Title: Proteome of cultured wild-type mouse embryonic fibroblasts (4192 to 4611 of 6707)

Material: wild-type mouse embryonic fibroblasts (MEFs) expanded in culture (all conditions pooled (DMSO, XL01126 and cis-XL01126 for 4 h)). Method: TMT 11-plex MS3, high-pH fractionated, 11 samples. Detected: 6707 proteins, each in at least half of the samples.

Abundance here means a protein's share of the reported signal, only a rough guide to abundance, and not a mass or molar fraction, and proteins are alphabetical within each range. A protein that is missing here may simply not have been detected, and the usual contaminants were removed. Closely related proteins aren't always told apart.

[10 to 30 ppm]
Aagab [Q8R2R3]; Aars2 [Q14CH7]; Aarsd1 [Q3THG9]; Abhd14b [Q8VCR7]; Abt1 [Q9QYL7]; Acot8 [P58137]; Actbl2 [Q8BFZ3]; Adar [Q99MU3]; Adarb1 [Q91ZS8]; Afg3l1 [Q920A7]; Akap1 [O08715]; Akt1s1 [Q9D1F4]; Ankrd27 [Q3UMR0].
Ankrd28 [Q505D1]; Ap4b1 [Q9WV76]; Apobr [Q8VBT6]; Appl2 [Q8K3G9]; Aqp1 [Q02013]; Arfip2 [Q8K221]; Arfrp1 [Q8BXL7]; Arhgap18 [Q8K0Q5]; Arhgap21 [Q6DFV3]; Arl5a [Q80ZU0]; Arpc5l [Q9D898]; Arsb [P50429]; Atl1 [Q8BH66].
Atp5mj [P56379]; Atp6v1g1 [Q9CR51]; Atxn1 [P54254]; Atxn7l3b [Q3UD01]; Aurkb [O70126]; Babam1 [Q3UI43]; Baiap2 [Q8BKX1]; Bccip [Q9CWI3]; Bckdk [O55028]; Bet1l [O35153]; Borcs5 [Q9D920]; Brd2 [Q7JJ13]; Brd3 [Q8K2F0].
Bsdc1 [Q80Y55]; Bub1b [Q9Z1S0]; Cacul1 [Q8R0X2]; Calcoco1 [Q8CGU1]; Casp7 [P97864]; Casp9 [Q8C3Q9]; Cbr4 [Q91VT4]; Ccdc51 [Q3URS9]; Ccdc9 [Q8VC31]; Ccm2 [Q8K2Y9]; Ccny [Q8BGU5]; Cd2bp2 [Q9CWK3]; Cd34 [Q64314].
Cd9 [P40240]; Cdc26 [Q99JP4]; Cdc37l1 [Q9CZP7]; Cdc42ep4 [Q9JM96]; Cdh3 [P10287]; Cdkn1b [P46414]; Cenpe [Q6RT24]; Chchd2 [Q9D1L0]; Chchd6 [Q91VN4]; Chd2 [E9PZM4]; Chmp6 [P0C0A3]; Ckap2l [Q7TS74]; Clcn5 [Q9WVD4].
Cnnm4 [Q69ZF7]; Commd4 [Q9CQ02]; Commd9 [Q8K2Q0]; Comp [Q9R0G6]; Coq8b [Q566J8]; Corin [Q9Z319]; Cox7a2l [Q61387]; Crebbp [P45481]; Creld1 [Q91XD7]; Csf1 [P07141]; Cst3 [P21460]; Cx3cl1 [O35188]; Cxxc1 [Q9CWW7].
Cyp1b1 [Q64429]; D17h6s53e [Q9Z1R4]; Dcaf5 [Q80T85]; Dcp1a [Q91YD3]; Dcun1d5 [Q9CXV9]; Dda1 [Q9D9Z5]; Ddx10 [Q80Y44]; Ddx31 [Q6NZQ2]; Ddx49 [Q4FZF3]; Dhcr24 [Q8VCH6]; Dhcr7 [O88455]; Dhrsx [Q8VBZ0]; Dhx32 [Q8BZS9].
Diaph3 [Q9Z207]; Disp1 [Q3TDN0]; Dlg5 [E9Q9R9]; Dnajb12 [Q9QYI4]; Dnph1 [Q80VJ3]; Drap1 [Q9D6N5]; Dtna [Q9D2N4]; Dtnbp1 [Q91WZ8]; Dusp12 [Q9D0T2]; Dvl3 [Q61062]; Dym [Q8CHY3]; Dync2i1 [Q8C761]; Ebpl [Q9D0P0].
Ecsit [Q9QZH6]; Eef1akmt1 [Q9CY45]; Eipr1 [Q8K0G5]; Elp6 [Q8BK75]; Emc6 [Q9CQW0]; Emc7 [Q9EP72]; Ephx2 [P34914]; Epn1 [Q80VP1]; Erg28 [Q9ERY9]; Exosc1 [Q9DAA6]; Exosc2 [Q8VBV3]; Exosc4 [Q921I9]; Exosc7 [Q9D0M0].
Faim [Q9WUD8]; Fam136a [Q9CR98]; Fam76a [Q922G2]; Fam76b [Q80XP8]; Fbll1 [Q80WS3]; Fbxo6 [Q9QZN4]; Fbxw11 [Q5SRY7]; Fcsk [Q7TMC8]; Fdxr [Q61578]; Fgfr1 [P16092]; Flad1 [Q8R123]; Fnbp4 [Q6ZQ03]; Fntb [Q8K2I1].
Foxred1 [Q3TQB2]; Fpgs [P48760]; Fzd2 [Q9JIP6]; Fzd7 [Q61090]; Galm [Q8K157]; Gde1 [Q9JL56]; Gfod2 [Q9CYH5]; Ggct [Q9D7X8]; Gid8 [Q9D7M1]; Gins4 [Q99LZ3]; Gmpr [Q9DCZ1]; Gnai1 [B2RSH2]; Golph3l [Q8R088].
Gorab [Q8BRM2]; Gpc6 [Q9R087]; Gpr108 [Q91WD0]; Gramd4 [Q8CB44]; Gtse1 [Q8R080]; H2-D1/H2-L [P01899]; H3-3a/H3-5 [P84244]; Hacl1 [Q9QXE0]; Haus4 [Q8BFT2]; Hck [P08103]; Hdac5 [Q9Z2V6]; Hdhd3 [Q9CYW4]; Hebp2 [Q9WU63].
Herpud2 [Q9JJC9]; Hexim1 [Q8R409]; Hgh1 [Q8C3I8]; Hif1an [Q8BLR9]; Hmgcr [Q01237]; Hras [Q61411]; Hsd17b8 [P50171]; Ift122 [Q6NWV3]; Ift20 [Q61025]; Ift81 [O35594]; Imp4 [Q8VHZ7]; Insr [P15208]; Ints11 [Q9CWS4].
Ints5 [Q8CHT3]; Ints8 [Q80V86]; Ipo13 [Q8K0C1]; Ipo8 [Q7TMY7]; Iqgap2 [Q3UQ44]; Isoc1 [Q91V64]; Itpr2 [Q9Z329]; Jam3 [Q9D8B7]; Katnbl1 [Q9CWJ3]; Kdm5c [P41230]; Khnyn [Q80U38]; Kiaa2013 [Q91X21]; Kif14 [L0N7N1].
Kif20a [P97329]; Kif23 [E9Q5G3]; Kif7 [B7ZNG0]; Kin [Q8K339]; Klhl22 [Q99JN2]; Krit1 [Q6S5J6]; Lcp1 [Q61233]; Leo1 [Q5XJE5]; Lgals8 [Q9JL15]; Limd1 [Q9QXD8]; Lipa [Q9Z0M5]; Lman2l [P59481]; Loxl3 [Q9Z175].
Lzts2 [Q91YU6]; Maco1 [Q7TQE6]; Map2k7 [Q8CE90]; Map3k2 [Q61083]; Mapk8 [Q91Y86]; Marveld1 [Q7TQJ1]; Mast4 [Q811L6]; Med12 [A2AGH6]; Med14 [A2ABV5]; Med15 [Q924H2]; Med17 [Q8VCD5]; Med23 [Q80YQ2]; Med4 [Q9CQA5].
Mepce [Q8K3A9]; Mest [Q07646]; Mical3 [Q8CJ19]; Mios [Q8VE19]; Mipep [A6H611]; Mlkl [Q9D2Y4]; Mmab [Q9D273]; Morc2a [Q69ZX6]; Mpc2 [Q9D023]; Mrpl24 [Q9CQ06]; Mrpl54 [Q9CPW3]; Mthfd2l [D3YZG8]; Mthfr [Q9WU20].
Mtm1 [Q9Z2C5]; Mtrr [Q8C1A3]; Mylk [Q6PDN3]; Myom1 [Q62234]; Nadk2 [Q8C5H8]; Nat9 [Q3UG98]; Ncbp2 [Q9CQ49]; Nceh1 [Q8BLF1]; Ndc80 [Q9D0F1]; Nde1 [Q9CZA6]; Ndel1 [Q9ERR1]; Ndrg2 [Q9QYG0]; Ndufb11 [O09111].
Ndufb3 [Q9CQZ6]; Nectin2 [P32507]; Nelfcd [Q922L6]; Nip7 [Q9CXK8]; Nkrf [Q8BY02]; Nme7 [Q9QXL8]; Nol11 [Q8BJW5]; Nol7 [Q9D7Z3]; Nom1 [Q3UFM5]; Nsmce2 [Q91VT1]; Nsrp1 [Q5NCR9]; Nsun4 [Q9CZ57]; Nt5dc1 [Q8C5P5].
Ntpcr [Q9CQA9]; Nubpl [Q9CWD8]; Nudt12 [Q9DCN1]; Ogfod1 [Q3U0K8]; Osbpl5 [Q9ER64]; Oxa1l [Q8BGA9]; Oxnad1 [Q8VE38]; P33monox [Q9DBN4]; Paip2 [Q9D6V8]; Pan3 [Q640Q5]; Parp12 [Q8BZ20]; Pcbd2 [Q9CZL5]; Pdlim2 [Q8R1G6].
Pelo [Q80X73]; Pex3 [Q9QXY9]; Phactr4 [Q501J7]; Pih1d1 [Q9CQJ2]; Pikfyve [Q9Z1T6]; Plekha3 [Q9ERS4]; Plekhf2 [Q91WB4]; Plekhg2 [Q6KAU7]; Plekhm2 [Q80TQ5]; Plin4 [O88492]; Pnpla6 [Q3TRM4]; Pola2 [P33611]; Polr1b [P70700].
Polr2i [P60898]; Polr3f [Q921X6]; Pom121 [Q8K3Z9]; Ppil4 [Q9CXG3]; Ppp2r2d [Q925E7]; Ppp4c [P97470]; Prkdc [P97313]; Prkrip1 [Q9CWV6]; Psmg2 [Q9EST4]; Ptpre [P49446]; Ptprm [P28828]; Ptprs [B0V2N1]; Ptrh1 [Q8BW00].
Ptrhd1 [D3Z4S3]; Pxk [Q8BX57]; UPF0449 protein C19orf25 homolog (Q9D7E4); Qsox2 [Q3TMX7]; Rab24 [P35290]; Rab27b [Q99P58]; Rab28 [Q99KL7]; Rab30 [Q923S9]; Rab3b [Q9CZT8]; Rab5if [Q9CQT9]; Rabl2 [E9Q9D5]; Rad54l2 [Q99NG0]; Ralgapb [Q8BQZ4].
Rbck1 [Q9WUB0]; Rbm7 [Q9CQT2]; Rbms3 [Q8BWL5]; Rc3h1 [Q4VGL6]; Reck [Q9Z0J1]; Retreg3 [Q9CQV4]; Rif1 [Q6PR54]; Riok2 [Q9CQS5]; Rmdn3 [Q3UJU9]; Rmnd5a [Q80YQ8]; Rnf121 [Q8R1Z9]; Rnf13 [O54965]; Rnf181 [Q9CY62].
Rnf2 [Q9CQJ4]; Rpap2 [Q8VC34]; Rps6ka5 [Q8C050]; Rrp7a [Q9D1C9]; Rrp9 [Q91WM3]; Rsrc1 [Q9DBU6]; Runx2 [Q08775]; Rwdd4 [Q9CPR1]; S100a16 [Q9D708]; Scamp4 [Q9JKV5]; Schip1/Iqcj-Schip1 [P0DPB4]; Scoc [Q78YZ6]; Scrn2 [Q8VCA8].
Sdc1 [P18828]; Sec61b [Q9CQS8]; Selenos [Q9BCZ4]; Senp3 [Q9EP97]; Septin6 [Q9R1T4]; Serinc1 [Q9QZI8]; Setdb1 [O88974]; Sfswap [Q3USH5]; Shq1 [Q7TMX5]; Sipa1 [P46062]; Slc12a9 [Q99MR3]; Slc29a1 [Q9JIM1]; Slc2a1 [P17809].
Slc44a1 [Q6X893]; Smap2 [Q7TN29]; Smarcd1 [Q61466]; Smg9 [Q9DB90]; Smug1 [Q6P5C5]; Snupn [Q80W37]; Sp1 [O89090]; Sppl2a [Q9JJF9]; Srgap3 [Q812A2]; Ssna1 [Q9JJ94]; Stbd1 [Q8C7E7]; Stim2 [P83093]; Sting1 [Q3TBT3].
Styxl2 [Q148W8]; Sugp1 [Q8CH02]; Sumf2 [Q8BPG6]; Suz12 [Q80U70]; Syvn1 [Q9DBY1]; Tcaf1 [Q8BNE1]; Tcp11l1 [Q8BTG3]; Telo2 [Q9DC40]; Tfb1m [Q8JZM0]; Tgs1 [Q923W1]; Thnsl1 [Q8BH55]; Timm10 [P62073]; Tinagl1 [Q99JR5].
Tjap1 [Q9DCD5]; Tmem131 [O70472]; Tmem14c [Q9CQN6]; Tmem160 [Q9D938]; Tmem230 [Q8CIB6]; Tmem245 [B1AZA5]; Tmem33 [Q9CR67]; Tmem65 [Q4VAE3]; Tnfaip3 [Q60769]; Tnfrsf10b [Q9QZM4]; Tnrc6a [Q3UHK8]; Tp53bp2 [Q8CG79]; Tprg1l [Q9DBS2].
Trappc1 [Q5NCF2]; Trappc2l [Q9JME7]; Trmt112 [Q9DCG9]; Trmt61a [Q80XC2]; Tsen34 [Q8BMZ5]; Ttl [P38585]; Txndc17 [Q9CQM5]; Txnip [Q8BG60]; Txnrd2 [Q9JLT4]; Tyms [P07607]; Ubac1 [Q8VDI7]; Ube2e1 [P52482]; Ube2g2 [P60605].
Ube2r2 [Q6ZWZ2]; Ubl5 [Q9EPV8]; Ubr7 [Q8BU04]; Ulk1 [O70405]; Uqcrq [Q9CQ69]; Uri1 [Q3TLD5]; Usp25 [P57080]; Uxs1 [Q91XL3]; Vkorc1l1 [Q6TEK5]; Vps37b [Q8R0J7]; Vps37c [Q8R105]; Vps8 [Q0P5W1]; Vrk2 [Q8BN21].
Wdr35 [Q8BND3]; Wdr47 [Q8CGF6]; Wipf1 [Q8K1I7]; Wwtr1 [Q9EPK5]; Xpnpep3 [B7ZMP1]; Xpo6 [Q924Z6]; Xrcc1 [Q60596]; Yeats2 [Q3TUF7]; Yipf3 [Q3UDR8]; Ypel5 [P62700]; Ythdf1 [P59326]; Zc3h4 [Q6ZPZ3]; Zfp36l2 [P23949].
Zmym4 [A2A791]; Znf281 [Q99LI5]; Znf326 [O88291]; Znhit6 [Q3UFB2].